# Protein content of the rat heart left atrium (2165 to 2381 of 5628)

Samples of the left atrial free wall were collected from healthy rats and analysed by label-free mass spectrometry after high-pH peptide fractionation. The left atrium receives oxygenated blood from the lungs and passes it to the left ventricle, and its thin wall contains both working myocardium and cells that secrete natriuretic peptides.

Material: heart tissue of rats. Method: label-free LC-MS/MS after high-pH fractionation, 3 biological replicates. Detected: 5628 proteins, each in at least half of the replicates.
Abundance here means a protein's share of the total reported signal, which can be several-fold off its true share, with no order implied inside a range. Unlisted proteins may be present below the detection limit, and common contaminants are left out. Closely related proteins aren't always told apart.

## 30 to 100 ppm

| gene name | accession | protein |
| --- | --- | --- |
| Abcb10 | ENSRNOP00000024232 | ATP-binding cassette, subfamily B (MDR/TAP), member 10 |
| Acin1 | ENSRNOP00000018982 | apoptotic chromatin condensation inducer 1 |
| Adm | P43145 | Pro-adrenomedullin |
| Anpep | ENSRNOP00000020002 | alanyl (membrane) aminopeptidase |
| Apex1 | ENSRNOP00000013176 | APEX nuclease (multifunctional DNA repair enzyme) 1 |
| Arhgef7 | ENSRNOP00000043761 | Rho guanine nucleotide exchange factor (GEF) 7 |
| As3mt | ENSRNOP00000027223 | arsenite methyltransferase |
| Atp6v1g2 | ENSRNOP00000001114 | ATPase, H+ transporting, lysosomal V1 subunit G2 |
| Atpaf2 | ENSRNOP00000004948 | ATP synthase mitochondrial F1 complex assembly factor 2 |
| Atxn2l | ENSRNOP00000059876 | ataxin 2-like |
| C8a | ENSRNOP00000063871 | complement component 8, alpha polypeptide |
| C8b | P55314 | Complement component C8 beta chain |
| C8g | ENSRNOP00000058619 | complement component 8, gamma polypeptide |
| Cd151 | ENSRNOP00000066223 | CD151 antigen-like |
| Cd47 | ENSRNOP00000050938 | Cd47 molecule |
| Cd48 | ENSRNOP00000006306 | Cd48 molecule |
| Clec3b | ENSRNOP00000006055 | tetranectin-like |
| Cpn2 | ENSRNOP00000049568 | carboxypeptidase N, polypeptide 2 |
| Csnk2b | ENSRNOP00000001123 | casein kinase 2, beta polypeptide |
| Ctsc | P80067 | Dipeptidyl peptidase 1 |
| Ctsh | P00786 | Pro-cathepsin H |
| Ctsl | ENSRNOP00000025462 | cathepsin L |
| Cxadr | Q9R066 | Coxsackievirus and adenovirus receptor homolog |
| Dnajc11 | ENSRNOP00000011960 | DnaJ (Hsp40) homolog, subfamily C, member 11 |
| Dnajc3 | Q9R0T3 | DnaJ homolog subfamily C member 3 |
| Dsc2 | ENSRNOP00000058135 | desmocollin 2 |
| Eefsec | ENSRNOP00000017323 | eukaryotic elongation factor, selenocysteine-tRNA-specific |
| Efemp1 | ENSRNOP00000004764 | EGF-containing fibulin-like extracellular matrix protein 1 |
| Elp3 | ENSRNOP00000019262 | elongator acetyltransferase complex subunit 3 |
| ENSRNOG00000046592 | ENSRNOP00000067859 | Uncharacterized protein |
| Fkbp10 | ENSRNOP00000022029 | FK506 binding protein 10 |
| Galm | ENSRNOP00000009221 | galactose mutarotase (aldose 1-epimerase) |
| Gclc | P19468 | Glutamate--cysteine ligase catalytic subunit |
| Gcs1 | ENSRNOP00000011521 | mannosyl-oligosaccharide glucosidase |
| Gna11 | ENSRNOP00000007498 | guanine nucleotide binding protein, alpha 11 |
| Gng2 | ENSRNOP00000066927 | guanine nucleotide binding protein (G protein), gamma 2 |
| Gnpda1 | ENSRNOP00000067293 | glucosamine-6-phosphate deaminase 1 |
| Gp1ba | ENSRNOP00000053510 | glycoprotein Ib (platelet), alpha polypeptide |
| Gsta6 | Q6AXY0 | Glutathione S-transferase A6 |
| Lgmn | ENSRNOP00000010101 | legumain |
| Lrrc4b | P0CC10 | Leucine-rich repeat-containing protein 4B |
| Lsm5 | ENSRNOP00000062832 | similar to LSM5 homolog, U6 small nuclear RNA associated |
| Mesdc2 | ENSRNOP00000052447 | mesoderm development candidate 2 |
| Mfap2 | ENSRNOP00000010993 | microfibrillar-associated protein 2 |
| Mms19 | ENSRNOP00000065140 | MMS19-like (MET18 homolog, S. cerevisiae) |
| Mrpl3 | ENSRNOP00000017280 | mitochondrial ribosomal protein L3 |
| Mrpl4 | ENSRNOP00000045893 | mitochondrial ribosomal protein L4 |
| Mrpl44 | ENSRNOP00000020420 | mitochondrial ribosomal protein L44 |
| Mrpl45 | ENSRNOP00000014752 | mitochondrial ribosomal protein L45 |
| Mrpl50 | ENSRNOP00000009677 | mitochondrial ribosomal protein L50 |
| Mrps23 | ENSRNOP00000013771 | mitochondrial ribosomal protein S23 |
| Mtfp1 | ENSRNOP00000006160 | mitochondrial fission process 1 |
| Napepld | ENSRNOP00000015322 | N-acyl phosphatidylethanolamine phospholipase D |
| Napg | ENSRNOP00000061787 | N-ethylmaleimide-sensitive factor attachment protein, gamma |
| Ndufaf7 | ENSRNOP00000007000 | NADH dehydrogenase (ubiquinone) complex I, assembly factor 7 |
| Nfib | ENSRNOP00000060839 | nuclear factor I/B |
| Nt5c1a | ENSRNOP00000020524 | 5-nucleotidase, cytosolic IA |
| Pam16 | ENSRNOP00000006314 | presequence translocase-associated motor 16 homolog (S. cerevisiae) |
| Parp3 | ENSRNOP00000017224 | poly (ADP-ribose) polymerase family, member 3 |
| Pds5b | ENSRNOP00000063199 | PDS5, regulator of cohesion maintenance, homolog B (S. cerevisiae) |
| Pelo | ENSRNOP00000038406 | pelota homolog (Drosophila) |
| Pi4k2a | Q99M64 | Phosphatidylinositol 4-kinase type 2-alpha |
| Pnpla8 | D3ZRC4 | Calcium-independent phospholipase A2-gamma |
| Polr2b | ENSRNOP00000030781 | polymerase (RNA) II (DNA directed) polypeptide B |
| Ppp1r11 | ENSRNOP00000001013 | protein phosphatase 1, regulatory (inhibitor) subunit 11 |
| Ppp1r2 | P50411 | Protein phosphatase inhibitor 2 |
| Prkaa1 | P54645 | 5'-AMP-activated protein kinase catalytic subunit alpha-1 |
| Pter | Q63530 | N-acetyltaurine hydrolase |
| Rab2b | ENSRNOP00000057211 | RAB2B, member RAS oncogene family |
| Rab3gap1 | ENSRNOP00000005289 | similar to RAB3 GTPase-activating protein |
| Rbp1 | P02696 | Retinol-binding protein 1 |
| RGD1307830 | ENSRNOP00000056732 | similar to cDNA sequence BC003331 |
| Rpl3l | ENSRNOP00000019660 | ribosomal protein L3-like |
| RT1-A2 | ENSRNOP00000050701 | RT1 class Ia, locus A2 |
| S100a8 | P50115 | Protein S100-A8 |
| Scarb2 | ENSRNOP00000003052 | scavenger receptor class B, member 2 |
| Scyl2 | ENSRNOP00000002638 | SCY1-like 2 (S. cerevisiae) |
| Sec61a1 | ENSRNOP00000018455 | Sec61 alpha 1 subunit (S. cerevisiae) |
| Sf3a3 | ENSRNOP00000010373 | splicing factor 3a, subunit 3 |
| Slc25a24 | ENSRNOP00000027765 | solute carrier family 25 (mitochondrial carrier, phosphate carrier), member 24 |
| Snap23 | ENSRNOP00000064401 | synaptosomal-associated protein 23 |
| Snrpg | ENSRNOP00000063961 | small nuclear ribonucleoprotein G-like |
| Ssr1 | ENSRNOP00000019040 | signal sequence receptor, alpha |
| Stx6 | ENSRNOP00000037536 | syntaxin 6 |
| Stx7 | ENSRNOP00000021318 | syntaxin 7 |
| Taco1 | B2RYT9 | Translational activator of cytochrome c oxidase 1 |
| Tbcd | ENSRNOP00000051796 | tubulin folding cofactor D |
| Tfam | Q91ZW1 | Transcription factor A, mitochondrial |
| Tm9sf4 | ENSRNOP00000062975 | transmembrane 9 superfamily protein member 4 |
| Tomm40 | ENSRNOP00000025281 | translocase of outer mitochondrial membrane 40 homolog (yeast) |
| Triobp | ENSRNOP00000060592 | TRIO and F-actin binding protein |
| Ubl4a | ENSRNOP00000053153 | ubiquitin-like 4A |
| Uchl1 | ENSRNOP00000003248 | ubiquitin carboxyl-terminal esterase L1 (ubiquitin thiolesterase) |
| Usp48 | ENSRNOP00000030008 | ubiquitin carboxyl-terminal hydrolase 48-like |
| Vps35l | Q5XI83 | VPS35 endosomal protein-sorting factor-like |
| Wfs1 | ENSRNOP00000032218 | Wolfram syndrome 1 (wolframin) |

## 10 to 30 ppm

| gene | accession | protein name |
| --- | --- | --- |
| Abhd10 | ENSRNOP00000043990 | abhydrolase domain containing 10 |
| Acot11 | ENSRNOP00000010396 | acyl-CoA thioesterase 11 |
| Adprhl2 | ENSRNOP00000014586 | ADP-ribosylhydrolase like 2 |
| Aldoc | P09117 | Fructose-bisphosphate aldolase C |
| Alox15 | Q02759 | Polyunsaturated fatty acid lipoxygenase ALOX15 |
| Ankmy2 | ENSRNOP00000062801 | ankyrin repeat and MYND domain containing 2 |
| Apcs | ENSRNOP00000012092 | amyloid P component, serum |
| Aplp2 | ENSRNOP00000067835 | amyloid beta (A4) precursor-like protein 2 |
| Aqp1 | P29975 | Aquaporin-1 |
| Arfgap1 | ENSRNOP00000013900 | ADP-ribosylation factor GTPase activating protein 1 |
| Armc10 | B1WBW4 | Armadillo repeat-containing protein 10 |
| Aspnl1 | ENSRNOP00000064616 | asporin |
| Atg7 | ENSRNOP00000063617 | autophagy related 7 |
| Baiap2 | Q6GMN2 | BAR/IMD domain-containing adapter protein 2 |
| Bnip1 | ENSRNOP00000028173 | BCL2/adenovirus E1B interacting protein 1 |
| Bola2 | ENSRNOP00000066485 | BolA-like protein 2-like |
| Brcc3 | B2RYM5 | Lys-63-specific deubiquitinase BRCC36 |
| C4bpa | ENSRNOP00000005461 | complement component 4 binding protein, alpha |
| Cars2 | ENSRNOP00000019993 | cysteinyl-tRNA synthetase 2, mitochondrial |
| Ccdc25 | ENSRNOP00000021621 | coiled-coil domain containing 25 |
| Cd2ap | ENSRNOP00000016291 | CD2-associated protein |
| Cdh5 | ENSRNOP00000017983 | cadherin 5 |
| Chchd10 | ENSRNOP00000031008 | coiled-coil-helix-coiled-coil-helix domain containing 10 |
| Chchd6 | ENSRNOP00000023122 | coiled-coil-helix-coiled-coil-helix domain containing 6 |
| Cnp | ENSRNOP00000023875 | 2,3-cyclic nucleotide 3 phosphodiesterase |
| Cntnap1 | P97846 | Contactin-associated protein 1 |
| Cpsf6 | ENSRNOP00000008193 | cleavage and polyadenylation specific factor 6, 68kDa |
| Cuta | ENSRNOP00000000568 | cutA divalent cation tolerance homolog (E. coli) |
| Daam1 | ENSRNOP00000005846 | dishevelled associated activator of morphogenesis 1 |
| Ddhd1 | ENSRNOP00000035399 | DDHD domain containing 1 |
| Ddi2 | ENSRNOP00000068216 | DNA-damage inducible protein 2 |
| Ddx19a | ENSRNOP00000024793 | DEAD (Asp-Glu-Ala-Asp) box polypeptide 19A |
| Egfr | ENSRNOP00000006087 | epidermal growth factor receptor |
| Erlin2 | B5DEH2 | Erlin-2 |
| Fam98a | ENSRNOP00000042004 | family with sequence similarity 98, member A |
| Fdxr | ENSRNOP00000004592 | ferredoxin reductase |
| Fgf12/Fgf14 | P61150 | Fibroblast growth factor 12 |
| Fkbp5 | ENSRNOP00000034024 | FK506 binding protein 5 |
| Fkbp8 | ENSRNOP00000027040 | FK506 binding protein 8 |
| Flii | ENSRNOP00000006753 | flightless I homolog (Drosophila) |
| Fn3krp | ENSRNOP00000051799 | fructosamine-3-kinase-related protein |
| FtsH1 | ENSRNOP00000065166 | YME1-like 1 ATPase |
| Gcsh | Q5I0P2 | Glycine cleavage system H protein, mitochondrial |
| Gk | ENSRNOP00000059825 | glycerol kinase |
| Glb1 | ENSRNOP00000013632 | galactosidase, beta 1 |
| Gmppa | Q5XIC1 | Mannose-1-phosphate guanylyltransferase regulatory subunit alpha |
| Grb14 | ENSRNOP00000046233 | growth factor receptor bound protein 14 |
| Hnrnph2 | Q6AY09 | Heterogeneous nuclear ribonucleoprotein H2 |
| Htra2 | ENSRNOP00000030076 | HtrA serine peptidase 2 |
| Itsn1 | ENSRNOP00000045513 | intersectin 1 (SH3 domain protein) |
| Lamtor1 | ENSRNOP00000027150 | late endosomal/lysosomal adaptor, MAPK and MTOR activator 1 |
| Lrsam1 | ENSRNOP00000056931 | leucine rich repeat and sterile alpha motif containing 1 |
| Mak3 | ENSRNOP00000066920 | N-alpha-acetyltransferase 50-like |
| Mecr | ENSRNOP00000031375 | mitochondrial trans-2-enoyl-CoA reductase |
| Mia2 | ENSRNOP00000006995 | cutaneous T-cell lymphoma-associated antigen 5 homolog |
| Minpp1 | ENSRNOP00000015017 | multiple inositol-polyphosphate phosphatase 1 |
| Mpp7 | Q5U2Y3 | MAGUK p55 subfamily member 7 |
| Mrpl47 | ENSRNOP00000015863 | mitochondrial ribosomal protein L47 |
| Mrps2 | ENSRNOP00000013548 | mitochondrial ribosomal protein S2 |
| Mtdh | ENSRNOP00000009989 | metadherin |
| Myef2 | ENSRNOP00000007103 | myelin expression factor 2 |
| Myl10 | ENSRNOP00000048768 | myosin, light chain 10, regulatory |
| Nckap1 | ENSRNOP00000059233 | NCK-associated protein 1 |
| Nek7 | D3ZBE5 | Serine/threonine-protein kinase Nek7 |
| Ngly1 | Q5XI55 | Peptide-N(4)-(N-acetyl-beta-glucosaminyl)asparagine amidase |
| Nrbp1 | ENSRNOP00000067241 | nuclear receptor binding protein 1 |
| Nudt3 | ENSRNOP00000000581 | nudix (nucleoside diphosphate linked moiety X)-type motif 3 |
| Nup155 | ENSRNOP00000042749 | nucleoporin 155 |
| Ostf1 | ENSRNOP00000016871 | osteoclast stimulating factor 1 |
| Pdf | ENSRNOP00000036742 | peptide deformylase (mitochondrial) |
| Pglyrp2 | ENSRNOP00000064165 | peptidoglycan recognition protein 2 |
| Plxnd1 | ENSRNOP00000033101 | plexin D1 |
| Postn | ENSRNOP00000017453 | periostin, osteoblast specific factor |
| Ppp2r3a | ENSRNOP00000010321 | protein phosphatase 2, regulatory subunit B, alpha |
| Ppp6c | ENSRNOP00000021176 | protein phosphatase 6, catalytic subunit |
| Ptrh2 | ENSRNOP00000005661 | peptidyl-tRNA hydrolase 2 |
| Rasa1 | ENSRNOP00000047300 | RAS p21 protein activator (GTPase activating protein) 1 |
| Rbbp4 | ENSRNOP00000036568 | retinoblastoma binding protein 4 |
| Rbm20 | E9PT37 | RNA-binding protein 20 |
| Rcsd1 | ENSRNOP00000004387 | RCSD domain containing 1 |
| Rdh14 | ENSRNOP00000006020 | retinol dehydrogenase 14 (all-trans/9-cis/11-cis) |
| RGD1311345 | ENSRNOP00000057961 | similar to CG9752-PA |
| RGD1565829 | ENSRNOP00000064491 | Protein RGD1565829 |
| Rnf7 | ENSRNOP00000015821 | ring finger protein 7 |
| Rpl38 | P63174 | Large ribosomal subunit protein eL38 |
| Rras | D3Z8L7 | Ras-related protein R-Ras |
| Rufy1 | ENSRNOP00000004740 | RUN and FYVE domain containing 1 |
| Ryr1 | ENSRNOP00000027893 | ryanodine receptor 1 (skeletal) |
| S100a13 | ENSRNOP00000016519 | S100 calcium binding protein A13 |
| S100a16 | ENSRNOP00000016499 | S100 calcium binding protein A16 |
| Sarnp | Q498U4 | SAP domain-containing ribonucleoprotein |
| Scfd2 | ENSRNOP00000037023 | sec1 family domain containing 2 |
| Scrib | ENSRNOP00000044022 | scribbled planar cell polarity protein |
| Sdf4 | ENSRNOP00000027215 | stromal cell derived factor 4 |
| Sf1 | ENSRNOP00000028628 | splicing factor 1 |
| Sik3 | ENSRNOP00000067534 | SIK family kinase 3 |
| Slc3a2 | ENSRNOP00000025196 | solute carrier family 3 (amino acid transporter heavy chain), member 2 |
| Smad1 | ENSRNOP00000025079 | SMAD family member 1 |
| Snx6 | ENSRNOP00000007300 | sorting nexin 6 |
| Spcs2 | ENSRNOP00000024772 | signal peptidase complex subunit 2 homolog (S. cerevisiae) |
| Srpk3 | ENSRNOP00000026211 | SRSF protein kinase 3 |
| Ssr4 | ENSRNOP00000063309 | signal sequence receptor, delta |
| Strn4 | ENSRNOP00000021976 | striatin, calmodulin binding protein 4 |
| Stt3a | ENSRNOP00000040087 | STT3A, subunit of the oligosaccharyltransferase complex (catalytic) |
| Stt3b | ENSRNOP00000017243 | STT3B, subunit of the oligosaccharyltransferase complex (catalytic) |
| Tarsl2 | ENSRNOP00000041293 | threonyl-tRNA synthetase-like 2 |
| Tbc1d9b | ENSRNOP00000047447 | TBC1 domain family, member 9B (with GRAM domain) |
| Tcaim | ENSRNOP00000005440 | T cell activation inhibitor, mitochondrial |
| Thada | ENSRNOP00000032728 | thyroid adenoma associated |
| Thbs1 | ENSRNOP00000066041 | thrombospondin 1 |
| Timp3 | ENSRNOP00000005746 | TIMP metallopeptidase inhibitor 3 |
| Tiprl | ENSRNOP00000004083 | TOR signaling pathway regulator |
| Traf5 | ENSRNOP00000065556 | similar to TNF receptor-associated factor 5 |
| Trappc5 | ENSRNOP00000001327 | trafficking protein particle complex 5 |
| Tsta3 | ENSRNOP00000012306 | tissue specific transplantation antigen P35B |
| Ttc1 | ENSRNOP00000005304 | tetratricopeptide repeat domain 1 |
| Ufc1 | Q6BBI8 | Ubiquitin-fold modifier-conjugating enzyme 1 |
| Vps13d | ENSRNOP00000022185 | vacuolar protein sorting 13 homolog D (S. cerevisiae) |
| Vwf | ENSRNOP00000026643 | von Willebrand factor |
| Washc2c | ENSRNOP00000015620 | family with sequence similarity 21, member C |
| Ykt6 | Q5EGY4 | Synaptobrevin homolog YKT6 |